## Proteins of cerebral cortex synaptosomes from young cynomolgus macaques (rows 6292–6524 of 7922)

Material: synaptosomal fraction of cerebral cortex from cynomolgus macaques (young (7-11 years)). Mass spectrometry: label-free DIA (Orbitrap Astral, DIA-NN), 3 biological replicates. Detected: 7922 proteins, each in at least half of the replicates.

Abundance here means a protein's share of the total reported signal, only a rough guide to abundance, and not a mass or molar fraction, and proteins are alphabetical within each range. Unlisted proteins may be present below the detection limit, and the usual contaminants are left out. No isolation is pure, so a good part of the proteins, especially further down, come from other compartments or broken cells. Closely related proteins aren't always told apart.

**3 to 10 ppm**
gene	protein name
A0A2K5U8Y6	Golgi pH regulator
A0A2K5UQH4	Uncharacterized protein
A0A2K5V1I0	Cytochrome b-245 light chain
A0A2K5V9K8	SAM domain-containing protein
A0A2K5VFF6	Retinoic acid receptor responder protein 2
A0A2K5VNP7	Protein kinase domain-containing protein
A0A2K5VPW9	Protein kinase domain-containing protein
A0A2K5WDF5	PID domain-containing protein
A0A2K5WJG9	SWI/SNF related, matrix associated, actin dependent regulator of chromatin, subfamily a, member 2
A0A2K5WML4	EF-hand domain-containing protein
A0A2K5WV71	Catenin alpha 1
A0A2K5WWU5	Ubiquitin-like domain-containing protein
A0A7N9CB22	Tetraspanin
A0A7N9CME1	Beta-taxilin
A0A7N9CUD1	Laminin G domain-containing protein
A0A7N9D8F6	Hflx-type G domain-containing protein
A0A7N9DFX2	FACT complex subunit
A0A7N9ID75	HECT domain-containing protein
AAGAB	Alpha and gamma adaptin binding protein
ABCC1	Multidrug resistance-associated protein 1
ABCC9	ATP binding cassette subfamily C member 9
ABCG4	ATP binding cassette subfamily G member 4
ABHD13	Protein ABHD13
ABHD4	AB hydrolase-1 domain-containing protein
ABHD8	Protein ABHD8
ACADL	Long-chain specific acyl-CoA dehydrogenase, mitochondrial
ACTMAP	Actin maturation protease
ADCY5	Adenylate cyclase type 5
AGBL4	AGBL carboxypeptidase 4
AIFM2	Ferroptosis suppressor protein 1
ALG8	Alpha-1,3-glucosyltransferase
ALK	Tyrosine-protein kinase receptor
AMPD1	AMP deaminase
ANAPC4	Anaphase-promoting complex subunit 4
ANKIB1	RBR-type E3 ubiquitin transferase
ANKRD13A	Ankyrin repeat domain 13A
ANO4	Anoctamin
AOC3	Amine oxidase
AP1AR	Adaptor related protein complex 1 associated regulatory protein
APBB3	Amyloid beta precursor protein binding family B member 3
APOBEC2	Apolipoprotein B mRNA editing enzyme catalytic subunit 2
ARG1	Arginase
ARHGAP20	Rho GTPase activating protein 20
ATP13A3	Polyamine-transporting ATPase 13A3
B3GALNT1	Hexosyltransferase
BMPER	BMP binding endothelial regulator
BNIP5	BCL2 interacting protein 5
BRINP3	BMP/retinoic acid inducible neural specific 3
BROX	BRO1 domain-containing protein BROX
CALHM2	Calcium homeostasis modulator family member 2
CCDC175	Coiled-coil domain containing 175
CDK9	Cyclin dependent kinase 9
CHD4	DNA helicase
COL16A1	Collagen type XVI alpha 1 chain
CUL7	Cullin 7
CUL9	Cullin 9
CYB561	Transmembrane ascorbate-dependent reductase CYB561
DAB2	DAB adaptor protein 2
DAPK1	non-specific serine/threonine protein kinase
DCK	Deoxycytidine kinase
DNAJB9	DnaJ homolog subfamily B member 9
DNAJC16	DnaJ homolog subfamily C member 16
DOCK8	Dedicator of cytokinesis 8
DOLPP1	Dolichyldiphosphatase
DPF1	Double PHD fingers 1
DUS2	Dihydrouridine synthase 2
DZIP3	RING-type E3 ubiquitin transferase
ENPP2	Ectonucleotide pyrophosphatase/phosphodiesterase 2
EXOSC2	Exosome complex component RRP4
EXOSC3	Ribosomal RNA-processing protein 40
EXOSC9	Exosome complex component RRP45
FAIM	Fas apoptotic inhibitory molecule
FAM151B	Family with sequence similarity 151 member B
FAM168A	Family with sequence similarity 168 member A
FAT1	FAT atypical cadherin 1
FBXL2	F-box and leucine rich repeat protein 2
FKBPL	FKBP prolyl isomerase like
FRG1	FSHD region gene 1
FSTL5	Follistatin like 5
GAS6	Growth arrest specific 6
GEMIN5	Gem nuclear organelle associated protein 5
GPAT4	Glycerol-3-phosphate acyltransferase 4
GPN2	GPN-loop GTPase 2
GPX7	Glutathione peroxidase
GRID2	Glutamate receptor
HDDC3	Guanosine-3',5'-bis(diphosphate) 3'-pyrophosphohydrolase MESH1
HELZ	Helicase with zinc finger
HEXD	beta-N-acetylhexosaminidase
HEXIM1	HEXIM P-TEFb complex subunit 1
HLA-F	MHC class I protein
HLTF	Helicase like transcription factor
I7GAV9	Macaca fascicularis brain cDNA clone: QtrA-15517, similar to human kinase non-catalytic C-lobe domain (KIND) containing 1(KNDC1), transcript variant 1, mRNA, RefSeq: NM_152643.4
IFI16	Interferon gamma inducible protein 16
IFIT2	Interferon induced protein with tetratricopeptide repeats 2
IFT140	Intraflagellar transport 140
IK	IK cytokine
IMMP2L	Mitochondrial inner membrane protease subunit
INTS2	Integrator complex subunit 2
ITPA	Inosine triphosphatase
ITPRID2	ITPR interacting domain containing 2
JPT2	Jupiter microtubule associated homolog 2
KCNC4	Potassium voltage-gated channel subfamily C member 4
KCNJ6	G protein-activated inward rectifier potassium channel 2
KCTD6	Potassium channel tetramerization domain containing 6
KCTD9	Potassium channel tetramerization domain containing 9
KDM1A	Lysine-specific histone demethylase
KHK	Ketohexokinase
KLHL11	Kelch like family member 11
LDB3	LIM domain binding 3
LIMA1	LIM domain and actin binding 1
LPCAT3	Lysophospholipid acyltransferase 5
LUC7L3	Luc7-like protein
MAN1A2	alpha-1,2-Mannosidase
MAN1B1	alpha-1,2-Mannosidase
MANEA	Glycoprotein endo-alpha-1,2-mannosidase
MARCHF1	Membrane associated ring-CH-type finger 1
MARF1	Meiosis regulator and mRNA stability factor 1
MCHR1	Melanin-concentrating hormone receptor 1
MEX3C	Mex-3 RNA binding family member C
MGAT2	Alpha-1,6-mannosyl-glycoprotein 2-beta-N-acetylglucosaminyltransferase
MRC1	Mannose receptor C-type 1
MSH2	DNA mismatch repair protein
MTG2	Mitochondrial ribosome associated GTPase 2
MTMR14	Myotubularin related protein 14
MUL1	Mitochondrial ubiquitin ligase activator of NFKB 1
MYO1E	Myosin IE
MYO9B	Myosin IXB
MYORG	Myogenesis regulating glycosidase (putative)
N4BP3	NEDD4 binding protein 3
N6AMT1	N-6 adenine-specific DNA methyltransferase 1
NAA20	N-alpha-acetyltransferase 20
NCOA4	Nuclear receptor coactivator 4
NOCT	Nocturnin
NOP58	Nucleolar protein 58
NPDC1	Neural proliferation, differentiation and control 1
NUP107	Nuclear pore complex protein
NUP133	Nucleoporin 133
NUP210	Nucleoporin 210
OTUD5	ubiquitinyl hydrolase 1
OTULIN	OTU deubiquitinase with linear linkage specificity
PAIP2	Polyadenylate-binding protein-interacting protein 2
PALMD	Palmdelphin
PAWR	Pro-apoptotic WT1 regulator
PCDHB10	Protocadherin beta 10
PCDHB14	Protocadherin beta 14
PCDHB16	Protocadherin beta 16
PDE4C	Phosphodiesterase
PDS5B	PDS5 cohesin associated factor B
PELI1	E3 ubiquitin-protein ligase pellino homolog
PELI3	E3 ubiquitin-protein ligase pellino homolog
PHLPP2	PH domain and leucine rich repeat protein phosphatase 2
PI4KB	Phosphatidylinositol 4-kinase beta
PIGG	GPI ethanolamine phosphate transferase 2
PLEKHG5	Pleckstrin homology and RhoGEF domain containing G5
PTAR1	Protein prenyltransferase alpha subunit repeat containing 1
PTER	Phosphotriesterase-related protein
PYGL	Alpha-1,4 glucan phosphorylase
QRICH1	Glutamine rich 1
RAB36	RAB36, member RAS oncogene family
RALGPS1	Ral GEF with PH domain and SH3 binding motif 1
RASA3	RAS p21 protein activator 3
RASGEF1A	RasGEF domain family member 1A
RBM33	RNA binding motif protein 33
RECQL	ATP-dependent DNA helicase
RIC1	Protein RIC1 homolog
RIC8B	Synembryn
RMDN2	Regulator of microtubule dynamics protein 2
RPS6KA1	Ribosomal protein S6 kinase
RPS6KA5	Ribosomal protein S6 kinase
RPUSD3	RNA pseudouridine synthase D3
SALL2	Spalt like transcription factor 2
SERPINC1	Antithrombin-III
SESN3	Sestrin 3
SFXN4	Sideroflexin 4
SH3RF2	SH3 domain containing ring finger 2
SIDT1	SID1 transmembrane family member 1
SIK2	non-specific serine/threonine protein kinase
SIRPB2	Signal regulatory protein beta 2
SIRT4	NAD-dependent protein lipoamidase sirtuin-4, mitochondrial
SKAP2	Src kinase-associated phosphoprotein 2
SLC18A2	Solute carrier family 18 member A2
SLC19A1	Reduced folate transporter
SLC35A5	UDP-sugar transporter protein SLC35A5
SLC37A4	Solute carrier family 37 member 4
SLC38A9	Neutral amino acid transporter 9
SLC39A12	Zinc transporter ZIP12
SLC43A3	Solute carrier family 43 member 3
SLFN5	Schlafen family member 5
SMARCA5	SWI/SNF related, matrix associated, actin dependent regulator of chromatin, subfamily a, member 5
SMG9	Nonsense-mediated mRNA decay factor SMG9
SMIM7	Small integral membrane protein 7
SNX10	Sorting nexin 10
SPATA5	vesicle-fusing ATPase
SPIN1	Spindlin 1
SPINDOC	Spindlin interactor and repressor of chromatin binding
SPTLC2	Serine palmitoyltransferase long chain base subunit 2
STN1	CST complex subunit STN1
SUSD4	Sushi domain containing 4
TAP1	ABC-type antigen peptide transporter
TAP2	ABC-type antigen peptide transporter
TBXAS1	Thromboxane-A synthase
TCF25	Transcription factor 25
TGFB2	Transforming growth factor beta
THAP11	THAP domain-containing protein 11
THBS1	Thrombospondin 1
THUMPD1	THUMP domain containing 1
TM7SF3	Transmembrane 7 superfamily member 3
TMED3	Transmembrane p24 trafficking protein 3
TMEM135	Transmembrane protein 135
TMEM186	Transmembrane protein 186
TOX2	TOX high mobility group box family member 2
TPGS2	Tubulin polyglutamylase complex subunit 2
TRIM72	Tripartite motif containing 72
TRMT2A	tRNA (uracil(54)-C(5))-methyltransferase
TRPM3	Transient receptor potential cation channel subfamily M member 3
TSPAN15	Tetraspanin 15
TTLL11	Tubulin tyrosine ligase like 11
TTR	Transthyretin
URM1	Ubiquitin-related modifier 1
USP16	Ubiquitin carboxyl-terminal hydrolase 16
USP21	Ubiquitin carboxyl-terminal hydrolase
VCAM1	Vascular cell adhesion molecule 1
VIP	Vasoactive intestinal peptide
VPS13B	Vacuolar protein sorting 13 homolog B
WDCP	WD repeat and coiled-coil-containing protein
WDR6	tRNA (34-2'-O)-methyltransferase regulator WDR6
XPO4	Exportin-4
XRCC4	Testis cDNA clone: QtsA-17113, similar to human X-ray repair complementing defective repair in Chinesehamster cells 4 (XRCC4), transcript variant 1
YAF2	YY1 associated factor 2
ZBTB16	Zinc finger and BTB domain containing 16
ZDHHC21	Palmitoyltransferase
ZMAT4	Zinc finger matrin-type 4
ZNF346	Zinc finger protein 346